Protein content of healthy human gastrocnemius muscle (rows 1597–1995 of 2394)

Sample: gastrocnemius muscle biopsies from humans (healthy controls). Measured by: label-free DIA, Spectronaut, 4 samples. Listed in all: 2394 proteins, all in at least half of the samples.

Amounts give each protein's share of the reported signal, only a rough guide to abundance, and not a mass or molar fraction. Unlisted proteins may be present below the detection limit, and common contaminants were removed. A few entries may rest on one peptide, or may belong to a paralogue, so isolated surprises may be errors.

MYLK (Myosin light chain kinase, smooth muscle): 16 ppm; LIMCH1 (LIM and calponin homology domains-containing protein 1): 16 ppm; ADK (Adenosine kinase): 16 ppm; IGLV2-14 (Immunoglobulin lambda variable 2-14): 16 ppm; HNRNPUL2 (Heterogeneous nuclear ribonucleoprotein U-like protein 2): 16 ppm; RPL3L (Ribosomal protein uL3-like): 16 ppm; PECAM1 (Platelet endothelial cell adhesion molecule): 16 ppm; CST3 (Cystatin-C): 16 ppm; TBC1D17 (TBC1 domain family member 17): 16 ppm; IQGAP1 (Ras GTPase-activating-like protein IQGAP1): 16 ppm; PUDP (Pseudouridine-5'-phosphatase): 16 ppm; PIN4 (Peptidyl-prolyl cis-trans isomerase NIMA-interacting 4): 16 ppm; ANK3 (Ankyrin-3): 16 ppm; NHLRC2 (NHL repeat-containing protein 2): 16 ppm; PPM1A (Protein phosphatase 1A): 16 ppm; C5 (Complement C5): 16 ppm; SLC35A4 (SLC35A4 upstream open reading frame protein): 16 ppm.
SSB (Lupus La protein): 16 ppm; PPP5C (Serine/threonine-protein phosphatase 5): 16 ppm; EIF3C (Eukaryotic translation initiation factor 3 subunit C): 16 ppm; PPCS (Phosphopantothenate--cysteine ligase): 16 ppm; NTPCR (Cancer-related nucleoside-triphosphatase): 16 ppm; PAFAH1B2 (Platelet-activating factor acetylhydrolase IB subunit alpha2): 16 ppm; CHMP4B (Charged multivesicular body protein 4b): 16 ppm; PDXP (Chronophin): 16 ppm; PSMD6 (26S proteasome non-ATPase regulatory subunit 6): 16 ppm; CACNG1 (Voltage-dependent calcium channel gamma-1 subunit): 16 ppm; ACSS2 (Acetyl-coenzyme A synthetase, cytoplasmic): 16 ppm; NNMT (Nicotinamide N-methyltransferase): 16 ppm; MIA3 (Transport and Golgi organization protein 1 homolog): 16 ppm; VPS25 (Vacuolar protein-sorting-associated protein 25): 16 ppm; MAOA (Amine oxidase [flavin-containing] A): 16 ppm; COA3 (Cytochrome c oxidase assembly factor 3 homolog, mitochondrial): 16 ppm; SDR39U1 (Epimerase family protein SDR39U1): 16 ppm.
EIF2S2 (Eukaryotic translation initiation factor 2 subunit 2): 16 ppm; FECH (Ferrochelatase, mitochondrial): 16 ppm; RPS17 (Small ribosomal subunit protein eS17): 16 ppm; NARS1 (Asparagine--tRNA ligase, cytoplasmic): 16 ppm; ARPP19 (cAMP-regulated phosphoprotein 19): 16 ppm; ASPA (Aspartoacylase): 16 ppm; CLEC3B (Tetranectin): 15 ppm; HSD17B8 ((3R)-3-hydroxyacyl-CoA dehydrogenase): 15 ppm; PSMD10 (26S proteasome non-ATPase regulatory subunit 10): 15 ppm; HDDC2 (5'-deoxynucleotidase HDDC2): 15 ppm; RNPEP (Aminopeptidase B): 15 ppm; PODN (Podocan): 15 ppm; AHCTF1 (Protein ELYS): 15 ppm; SRC (Proto-oncogene tyrosine-protein kinase Src): 15 ppm; TMED9 (Transmembrane emp24 domain-containing protein 9): 15 ppm; STXBP3 (Syntaxin-binding protein 3): 15 ppm; TARS1 (Threonine--tRNA ligase 1, cytoplasmic): 15 ppm.
THYN1 (Thymocyte nuclear protein 1): 15 ppm; PSMC6 (26S proteasome regulatory subunit 10B): 15 ppm; PITHD1 (PITH domain-containing protein 1): 15 ppm; CRIP2 (Cysteine-rich protein 2): 15 ppm; RBM24/RBM38 (RNA-binding protein 24): 15 ppm; KHSRP (Far upstream element-binding protein 2): 15 ppm; ANK1 (Ankyrin-1): 15 ppm; F2 (Prothrombin): 15 ppm; TTR (Transthyretin): 15 ppm; STT3B (Dolichyl-diphosphooligosaccharide--protein glycosyltransferase subunit STT3B): 15 ppm; UQCC2 (Ubiquinol-cytochrome c reductase complex assembly factor 2): 15 ppm; PRKAG1 (5'-AMP-activated protein kinase subunit gamma-1): 15 ppm; FXR2 (RNA-binding protein FXR2): 15 ppm; SH3BGRL3 (SH3 domain-binding glutamic acid-rich-like protein 3): 15 ppm; ATL2 (Atlastin-2): 15 ppm; CBR4 (3-oxoacyl-[acyl-carrier-protein] reductase): 15 ppm; MTARC2 (Mitochondrial amidoxime reducing component 2): 15 ppm.
RTCB (RNA-splicing ligase RtcB homolog): 15 ppm; DPP3 (Dipeptidyl peptidase 3): 15 ppm; DEFA1/DEFA3 (Neutrophil defensin 1): 15 ppm; RBM3 (RNA-binding protein 3): 15 ppm; STK26/STK24 (Serine/threonine-protein kinase 26): 15 ppm; AGK (Acylglycerol kinase, mitochondrial): 15 ppm; PITRM1 (Presequence protease, mitochondrial): 15 ppm; NFU1 (NFU1 iron-sulfur cluster scaffold homolog, mitochondrial): 15 ppm; RPS23 (Small ribosomal subunit protein uS12): 15 ppm; PRPF8 (Pre-mRNA-processing-splicing factor 8): 15 ppm; SMG1 (Serine/threonine-protein kinase SMG1): 15 ppm; PICALM (Phosphatidylinositol-binding clathrin assembly protein): 15 ppm; SLC25A6 (ADP/ATP translocase 3): 15 ppm; IST1 (IST1 homolog): 15 ppm; PROS1 (Vitamin K-dependent protein S): 15 ppm; GAA (Lysosomal alpha-glucosidase): 15 ppm; FLOT2 (Flotillin-2): 15 ppm.
EML1 (Echinoderm microtubule-associated protein-like 1): 15 ppm; GSPT1 (Eukaryotic peptide chain release factor GTP-binding subunit ERF3A): 15 ppm; RTN3 (Reticulon-3): 15 ppm; SPR (Sepiapterin reductase): 15 ppm; EDF1 (Endothelial differentiation-related factor 1): 15 ppm; RAB5B (Ras-related protein Rab-5B): 15 ppm; LSS (Lanosterol synthase): 15 ppm; PTGES3 (Prostaglandin E synthase 3): 15 ppm; CGGBP1 (CGG triplet repeat-binding protein 1): 15 ppm; FKBP2 (Peptidyl-prolyl cis-trans isomerase FKBP2): 14 ppm; ECPAS (Proteasome adapter and scaffold protein ECM29): 14 ppm; ATP1B4 (Protein ATP1B4): 14 ppm; TANGO2 (Transport and Golgi organization protein 2 homolog): 14 ppm; PMM2 (Phosphomannomutase 2): 14 ppm; C1QC (Complement C1q subcomponent subunit C): 14 ppm; TSFM (Elongation factor Ts, mitochondrial): 14 ppm; PAIP1 (Polyadenylate-binding protein-interacting protein 1): 14 ppm.
ARCN1 (Coatomer subunit delta): 14 ppm; NPLOC4 (Nuclear protein localization protein 4 homolog): 14 ppm; FRZB (Secreted frizzled-related protein 3): 14 ppm; IGHV2-70D (Immunoglobulin heavy variable 2-70D): 14 ppm; GCN1 (Stalled ribosome sensor GCN1): 14 ppm; PHGDH (D-3-phosphoglycerate dehydrogenase): 14 ppm; ANK2 (Ankyrin-2): 14 ppm; APOB (Apolipoprotein B-100): 14 ppm; DDI2 (Protein DDI1 homolog 2): 14 ppm; HDHD5 (Haloacid dehalogenase-like hydrolase domain-containing 5): 14 ppm; ASAH1 (Acid ceramidase): 14 ppm; EIF3J (Eukaryotic translation initiation factor 3 subunit J): 14 ppm; HPRT1 (Hypoxanthine-guanine phosphoribosyltransferase): 14 ppm; MATR3 (Matrin-3): 14 ppm; ITGA2B (Integrin alpha-IIb): 14 ppm; NIPSNAP3A (Protein NipSnap homolog 3A): 14 ppm; GDI1 (Rab GDP dissociation inhibitor alpha): 14 ppm.
APEX1 (DNA repair nuclease/redox regulator APEX1): 14 ppm; RPL5 (Large ribosomal subunit protein uL18): 14 ppm; NOP56 (Nucleolar protein 56): 14 ppm; PDK2 ([Pyruvate dehydrogenase (acetyl-transferring)] kinase isozyme 2, mitochondrial): 14 ppm; CISD2 (CDGSH iron-sulfur domain-containing protein 2): 14 ppm; OPA3 (Optic atrophy 3 protein): 14 ppm; VTA1 (Vacuolar protein sorting-associated protein VTA1 homolog): 14 ppm; PPIC (Peptidyl-prolyl cis-trans isomerase C): 14 ppm; DUSP28 (Dual specificity phosphatase 28): 14 ppm; EGFLAM (Pikachurin): 14 ppm; ANXA3 (Annexin A3): 14 ppm; SARS1 (Serine--tRNA ligase, cytoplasmic): 14 ppm; MAGOH (Protein mago nashi homolog): 14 ppm; LMOD1 (Leiomodin-1): 14 ppm; ARPC2 (Actin-related protein 2/3 complex subunit 2): 14 ppm; GPT2 (Alanine aminotransferase 2): 14 ppm; QKI (KH domain-containing RNA-binding protein QKI): 14 ppm.
EMD (Emerin): 14 ppm; EIF4H (Eukaryotic translation initiation factor 4H): 14 ppm; UBL5 (Ubiquitin-like protein 5): 14 ppm; VPS26A (Vacuolar protein sorting-associated protein 26A): 14 ppm; EIF2S3 (Eukaryotic translation initiation factor 2 subunit 3): 14 ppm; SF3A3 (Splicing factor 3A subunit 3): 14 ppm; AFM (Afamin): 14 ppm; NSDHL (Sterol-4-alpha-carboxylate 3-dehydrogenase, decarboxylating): 14 ppm; NAE1 (NEDD8-activating enzyme E1 regulatory subunit): 14 ppm; TUBB3 (Tubulin beta-3 chain): 14 ppm; TMEM43 (Transmembrane protein 43): 14 ppm; EMC3 (ER membrane protein complex subunit 3): 14 ppm; MRPS9 (Small ribosomal subunit protein uS9m): 14 ppm; RPL21 (Large ribosomal subunit protein eL21): 14 ppm; SLC29A1 (Equilibrative nucleoside transporter 1): 14 ppm; SPIDR (DNA repair-scaffolding protein): 13 ppm; P4HA1 (Prolyl 4-hydroxylase subunit alpha-1): 13 ppm.
CYSTM1 (Cysteine-rich and transmembrane domain-containing protein 1): 13 ppm; PRPS1 (Ribose-phosphate pyrophosphokinase 1): 13 ppm; PRKRA (Interferon-inducible double-stranded RNA-dependent protein kinase activator A): 13 ppm; DTD1 (D-aminoacyl-tRNA deacylase 1): 13 ppm; NT5C (5'(3')-deoxyribonucleotidase, cytosolic type): 13 ppm; MRPS24 (Small ribosomal subunit protein uS3m): 13 ppm; KPNA4 (Importin subunit alpha-3): 13 ppm; HAUS6 (HAUS augmin-like complex subunit 6): 13 ppm; HNRNPA0 (Heterogeneous nuclear ribonucleoprotein A0): 13 ppm; H6PD (GDH/6PGL endoplasmic bifunctional protein): 13 ppm; DCAF6 (DDB1- and CUL4-associated factor 6): 13 ppm; GALM (Galactose mutarotase): 13 ppm; COPB2 (Coatomer subunit beta'): 13 ppm; SF3B3 (Splicing factor 3B subunit 3): 13 ppm; XPO1 (Exportin-1): 13 ppm; MYO18A (Unconventional myosin-XVIIIa): 13 ppm; TATDN1 (Deoxyribonuclease TATDN1): 13 ppm.
EEA1 (Early endosome antigen 1): 13 ppm; GSK3B (Glycogen synthase kinase-3 beta): 13 ppm; SFPQ (Splicing factor, proline- and glutamine-rich): 13 ppm; RAB18 (Ras-related protein Rab-18): 13 ppm; MCM7 (DNA replication licensing factor MCM7): 13 ppm; ETF1 (Eukaryotic peptide chain release factor subunit 1): 13 ppm; CDV3 (Protein CDV3 homolog): 13 ppm; HNRNPF (Heterogeneous nuclear ribonucleoprotein F): 13 ppm; RPL39/RPL39P5 (Large ribosomal subunit protein eL39): 13 ppm; GSTM4 (Glutathione S-transferase Mu 4): 13 ppm; CHMP2A (Charged multivesicular body protein 2a): 13 ppm; AQP1 (Aquaporin-1): 13 ppm; GCLM (Glutamate--cysteine ligase regulatory subunit): 13 ppm; ABHD10 (Palmitoyl-protein thioesterase ABHD10, mitochondrial): 13 ppm; CMYA5 (Cardiomyopathy-associated protein 5): 13 ppm; SEC22B (Vesicle-trafficking protein SEC22b): 13 ppm; IGHG4 (Immunoglobulin heavy constant gamma 4): 13 ppm.
H3-3A (Histone H3.3): 13 ppm; CA4 (Carbonic anhydrase 4): 13 ppm; GLRX5 (Glutaredoxin-related protein 5, mitochondrial): 13 ppm; CDK5RAP3 (CDK5 regulatory subunit-associated protein 3): 13 ppm; KANK2 (KN motif and ankyrin repeat domain-containing protein 2): 13 ppm; COPS3 (COP9 signalosome complex subunit 3): 13 ppm; MARS1 (Methionine--tRNA ligase, cytoplasmic): 13 ppm; WBP2 (WW domain-binding protein 2): 13 ppm; MRPS23 (Small ribosomal subunit protein mS23): 13 ppm; CD81 (CD81 antigen): 13 ppm; MRPL23 (Large ribosomal subunit protein uL23m): 13 ppm; RPS15 (Small ribosomal subunit protein uS19): 13 ppm; TOMM40 (Mitochondrial import receptor subunit TOM40 homolog): 13 ppm; ANPEP (Aminopeptidase N): 13 ppm; TFRC (Transferrin receptor protein 1): 13 ppm; LACTB2 (Endoribonuclease LACTB2): 13 ppm; MARCKS (Myristoylated alanine-rich C-kinase substrate): 13 ppm.
NUBP1 (Cytosolic Fe-S cluster assembly factor NUBP1): 13 ppm; AKR1C2 (Aldo-keto reductase family 1 member C2): 13 ppm; RRAS2 (Ras-related protein R-Ras2): 13 ppm; SRP14 (Signal recognition particle 14 kDa protein): 13 ppm; DNPH1 (5-hydroxymethyl-dUMP N-hydrolase): 13 ppm; VAMP3 (Vesicle-associated membrane protein 3): 13 ppm; PGRMC1 (Membrane-associated progesterone receptor component 1): 13 ppm; LNPK (Endoplasmic reticulum junction formation protein lunapark): 13 ppm; GARS1 (Glycine--tRNA ligase): 13 ppm; MRPL40 (Large ribosomal subunit protein mL40): 13 ppm; SSR1 (Translocon-associated protein subunit alpha): 13 ppm; ADD1 (Alpha-adducin): 13 ppm; LCMT1 (Leucine carboxyl methyltransferase 1): 13 ppm; PPM1B (Protein phosphatase 1B): 13 ppm; TMT1B (Thiol S-methyltransferase TMT1B): 13 ppm; SYNC (Syncoilin): 13 ppm; ESYT1 (Extended synaptotagmin-1): 13 ppm.
SELENOW (Selenoprotein W): 13 ppm; ALYREF (THO complex subunit 4): 12 ppm; TFG (Protein TFG): 12 ppm; ATAD3A (ATPase family AAA domain-containing protein 3A): 12 ppm; NFIC (Nuclear factor 1 C-type): 12 ppm; ESYT2 (Extended synaptotagmin-2): 12 ppm; AIMP1 (Aminoacyl tRNA synthase complex-interacting multifunctional protein 1): 12 ppm; GCLC (Glutamate--cysteine ligase catalytic subunit): 12 ppm; CALD1 (Caldesmon): 12 ppm; MLIP (Muscular LMNA-interacting protein): 12 ppm; HBG2 (Hemoglobin subunit gamma-2): 12 ppm; NES (Nestin): 12 ppm; CACYBP (Calcyclin-binding protein): 12 ppm; RAP2B (Ras-related protein Rap-2b): 12 ppm; BPHL (Serine hydrolase BPHL): 12 ppm; PSPC1 (Paraspeckle component 1): 12 ppm; EIF3I (Eukaryotic translation initiation factor 3 subunit I): 12 ppm.
LPP (Lipoma-preferred partner): 12 ppm; GNG12 (Guanine nucleotide-binding protein G(I)/G(S)/G(O) subunit gamma-12): 12 ppm; MICU1 (Calcium uptake protein 1, mitochondrial): 12 ppm; RMDN1 (Regulator of microtubule dynamics protein 1): 12 ppm; PPP1R3A (Protein phosphatase 1 regulatory subunit 3A): 12 ppm; PUF60 (Poly(U)-binding-splicing factor PUF60): 12 ppm; FLOT1 (Flotillin-1): 12 ppm; DIABLO (Diablo IAP-binding mitochondrial protein): 12 ppm; PIP4K2A (Phosphatidylinositol 5-phosphate 4-kinase type-2 alpha): 12 ppm; PPP1R7 (Protein phosphatase 1 regulatory subunit 7): 12 ppm; NUDT3 (Diphosphoinositol polyphosphate phosphohydrolase 1): 12 ppm; COPA (Coatomer subunit alpha): 12 ppm; GFM1 (Elongation factor G, mitochondrial): 12 ppm; PSMD1 (26S proteasome non-ATPase regulatory subunit 1): 12 ppm; ZYX (Zyxin): 12 ppm; SLC25A24 (Mitochondrial adenyl nucleotide antiporter SLC25A24): 12 ppm; FNTA (Protein farnesyltransferase/geranylgeranyltransferase type-1 subunit alpha): 12 ppm.
APOC1 (Apolipoprotein C-I): 12 ppm; NAPRT (Nicotinate phosphoribosyltransferase): 12 ppm; MRPS34 (Small ribosomal subunit protein mS34): 12 ppm; ROMO1 (Reactive oxygen species modulator 1): 12 ppm; S100A11 (Protein S100-A11): 12 ppm; EIF3L (Eukaryotic translation initiation factor 3 subunit L): 12 ppm; NEK7 (Serine/threonine-protein kinase Nek7): 12 ppm; WARS1 (Tryptophan--tRNA ligase, cytoplasmic): 12 ppm; DNAJB6 (DnaJ homolog subfamily B member 6): 12 ppm; RNF123 (E3 ubiquitin-protein ligase RNF123): 12 ppm; NXN (Nucleoredoxin): 12 ppm; ARHGAP1 (Rho GTPase-activating protein 1): 12 ppm; UCHL5 (Ubiquitin carboxyl-terminal hydrolase isozyme L5): 12 ppm; PSMD5 (26S proteasome non-ATPase regulatory subunit 5): 12 ppm; NLRX1 (NLR family member X1): 12 ppm; EPRS1 (Bifunctional glutamate/proline--tRNA ligase): 12 ppm; U2SURP (U2 snRNP-associated SURP motif-containing protein): 12 ppm.
PDIA4 (Protein disulfide-isomerase A4): 12 ppm; LMOD2 (Leiomodin-2): 12 ppm; LRPAP1 (Alpha-2-macroglobulin receptor-associated protein): 12 ppm; RAP1A (Ras-related protein Rap-1A): 12 ppm; S100A1 (Protein S100-A1): 12 ppm; ERP44 (Endoplasmic reticulum resident protein 44): 12 ppm; C4B (Complement C4-B): 12 ppm; HINT3 (Adenosine 5'-monophosphoramidase HINT3): 12 ppm; TPP2 (Tripeptidyl-peptidase 2): 12 ppm; FUBP1 (Far upstream element-binding protein 1): 12 ppm; TOMM70 (Mitochondrial import receptor subunit TOM70): 12 ppm; COMP (Cartilage oligomeric matrix protein): 12 ppm; NOP58 (Nucleolar protein 58): 12 ppm; PSMD4 (26S proteasome non-ATPase regulatory subunit 4): 12 ppm; IGHV3-15 (Immunoglobulin heavy variable 3-15): 12 ppm; REXO2 (Oligoribonuclease, mitochondrial): 12 ppm; SCRN3 (Secernin-3): 12 ppm.
ELAVL1 (ELAV-like protein 1): 12 ppm; TSG101 (Tumor susceptibility gene 101 protein): 12 ppm; ACSF2 (Medium-chain acyl-CoA ligase ACSF2, mitochondrial): 12 ppm; SSR4 (Translocon-associated protein subunit delta): 12 ppm; ERGIC1 (Endoplasmic reticulum-Golgi intermediate compartment protein 1): 11 ppm; RBKS (Ribokinase): 11 ppm; STAT3 (Signal transducer and activator of transcription 3): 11 ppm; DCTN1 (Dynactin subunit 1): 11 ppm; FYCO1 (FYVE and coiled-coil domain-containing protein 1): 11 ppm; SEC61G (Protein transport protein Sec61 subunit gamma): 11 ppm; TACO1 (Translational activator of cytochrome c oxidase 1): 11 ppm; DBT (Lipoamide acyltransferase component of branched-chain alpha-keto acid dehydrogenase complex, mitochondrial): 11 ppm; ME2 (NAD-dependent malic enzyme, mitochondrial): 11 ppm; DENR (Density-regulated protein): 11 ppm; ITIH1 (Inter-alpha-trypsin inhibitor heavy chain H1): 11 ppm; PDCD6 (Programmed cell death protein 6): 11 ppm; SIRT5 (NAD-dependent protein deacylase sirtuin-5, mitochondrial): 11 ppm.
ARPC5 (Actin-related protein 2/3 complex subunit 5): 11 ppm; SYNJ2BP (Synaptojanin-2-binding protein): 11 ppm; ITGB1BP2 (Integrin beta-1-binding protein 2): 11 ppm; IARS1 (Isoleucine--tRNA ligase, cytoplasmic): 11 ppm; CTTN (Src substrate cortactin): 11 ppm; ANKRD1 (Ankyrin repeat domain-containing protein 1): 11 ppm; ATP5PF (ATP synthase peripheral stalk subunit F6, mitochondrial): 11 ppm; GLIPR2 (Golgi-associated plant pathogenesis-related protein 1): 11 ppm; TSN (Translin): 11 ppm; COA6 (Cytochrome c oxidase assembly factor 6 homolog): 11 ppm; RAB12 (Ras-related protein Rab-12): 11 ppm; FN3K (Fructosamine-3-kinase): 11 ppm; PGM2 (Phosphopentomutase): 11 ppm; CTBP1 (C-terminal-binding protein 1): 11 ppm; COTL1 (Coactosin-like protein): 11 ppm; TPPP (Tubulin polymerization-promoting protein): 11 ppm; SLC27A1 (Long-chain fatty acid transport protein 1): 11 ppm.
RECQL (ATP-dependent DNA helicase Q1): 11 ppm; SEC24C (Protein transport protein Sec24C): 11 ppm; FBXO7 (F-box only protein 7): 11 ppm; BROX (BRO1 domain-containing protein BROX): 11 ppm; TSTD1 (Thiosulfate:glutathione sulfurtransferase): 11 ppm; AARSD1 (Alanyl-tRNA editing protein Aarsd1): 11 ppm; TMED10 (Transmembrane emp24 domain-containing protein 10): 11 ppm; ECHDC3 (Enoyl-CoA hydratase domain-containing protein 3, mitochondrial): 11 ppm; OPA1 (Dynamin-like GTPase OPA1, mitochondrial): 11 ppm; ADHFE1 (Hydroxyacid-oxoacid transhydrogenase, mitochondrial): 11 ppm; HDGFL3 (Hepatoma-derived growth factor-related protein 3): 11 ppm; SQOR (Sulfide:quinone oxidoreductase, mitochondrial): 11 ppm; AARS1 (Alanine--tRNA ligase, cytoplasmic): 11 ppm; DEPTOR (DEP domain-containing mTOR-interacting protein): 11 ppm; C8A (Complement component C8 alpha chain): 11 ppm; ARL8B (ADP-ribosylation factor-like protein 8B): 11 ppm; DCTN4 (Dynactin subunit 4): 11 ppm.
AP2A2 (AP-2 complex subunit alpha-2): 11 ppm; POGLUT3 (Protein O-glucosyltransferase 3): 11 ppm; SCRN2 (Secernin-2): 11 ppm; TOM1 (Target of Myb1 membrane trafficking protein): 11 ppm; LGALSL (Galectin-related protein): 11 ppm; ARPC3 (Actin-related protein 2/3 complex subunit 3): 11 ppm; ACLY (ATP-citrate synthase): 11 ppm; AUH (Methylglutaconyl-CoA hydratase, mitochondrial): 11 ppm; AKT2 (RAC-beta serine/threonine-protein kinase): 11 ppm; C8G (Complement component C8 gamma chain): 11 ppm; SPTA1 (Spectrin alpha chain, erythrocytic 1): 11 ppm; KIF5B (Kinesin-1 heavy chain): 11 ppm; HOMER3 (Homer protein homolog 3): 11 ppm; H1-4 (Histone H1.4): 11 ppm; DIP2C (Disco-interacting protein 2 homolog C): 10 ppm; CHMP1B (Charged multivesicular body protein 1b): 10 ppm; DBNL (Drebrin-like protein): 10 ppm.
CD44 (CD44 antigen): 10 ppm; C4orf54 (Uncharacterized protein C4orf54): 10 ppm; TXNDC5 (Thioredoxin domain-containing protein 5): 10 ppm; KPNA1 (Importin subunit alpha-5): 10 ppm; HNRNPAB (Heterogeneous nuclear ribonucleoprotein A/B): 10 ppm; SORBS1 (Sorbin and SH3 domain-containing protein 1): 10 ppm; VBP1 (Prefoldin subunit 3): 10 ppm; VWF (von Willebrand factor): 10 ppm; GET3 (ATPase GET3): 10 ppm; CAPG (Macrophage-capping protein): 10 ppm; GPC1 (Glypican-1): 10 ppm; LUC7L2 (Putative RNA-binding protein Luc7-like 2): 10 ppm; MECR (Enoyl-[acyl-carrier-protein] reductase, mitochondrial): 10 ppm; PRKY/MAPKAPK2/PRKX/… (Putative serine/threonine-protein kinase PRKY): 10 ppm; NAP1L1 (Nucleosome assembly protein 1-like 1): 10 ppm; RRBP1 (Ribosome-binding protein 1): 10 ppm; GSS (Glutathione synthetase): 10 ppm.
CHP1 (Calcineurin B homologous protein 1): 10 ppm; ABCE1 (ATP-binding cassette sub-family E member 1): 10 ppm; PURB (Transcriptional regulator protein Pur-beta): 10 ppm; SF3B1 (Splicing factor 3B subunit 1): 10 ppm; COPB1 (Coatomer subunit beta): 10 ppm; CAST (Calpastatin): 10 ppm; VWA1 (von Willebrand factor A domain-containing protein 1): 10 ppm; RBM8A (RNA-binding protein 8A): 10 ppm; TLN2 (Talin-2): 10 ppm; TBCB (Tubulin-folding cofactor B): 10 ppm; LSM6 (U6 snRNA-associated Sm-like protein LSm6): 10 ppm; STAT1 (Signal transducer and activator of transcription 1-alpha/beta): 10 ppm; ITGA7 (Integrin alpha-7): 10 ppm; TMX1 (Thioredoxin-related transmembrane protein 1): 10 ppm; PSMD9 (26S proteasome non-ATPase regulatory subunit 9): 10 ppm; HDGFL2 (Hepatoma-derived growth factor-related protein 2): 10 ppm; ABI3BP (Target of Nesh-SH3): 10 ppm.
CUL3 (Cullin-3): 10 ppm; FBLN2 (Fibulin-2): 10 ppm; PRXL2A (Peroxiredoxin-like 2A): 9.9 ppm; HNRNPD (Heterogeneous nuclear ribonucleoprotein D0): 9.9 ppm; SMC1A (Structural maintenance of chromosomes protein 1A): 9.9 ppm; MIEN1 (Migration and invasion enhancer 1): 9.9 ppm; VWA3A (von Willebrand factor A domain-containing protein 3A): 9.9 ppm; PPP2R5D (Serine/threonine-protein phosphatase 2A 56 kDa regulatory subunit delta isoform): 9.9 ppm.